# 5-aminolevulinate synthase (Alas), Drosophila melanogaster

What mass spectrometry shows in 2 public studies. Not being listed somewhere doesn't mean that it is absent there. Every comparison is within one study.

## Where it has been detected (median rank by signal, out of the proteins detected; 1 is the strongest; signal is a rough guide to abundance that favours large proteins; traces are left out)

* flight muscle; #900 of 2200 (1 study)
* larva; #2200 of 5000 (1 study)
* prepupa; #4700 of 6900 (1 study)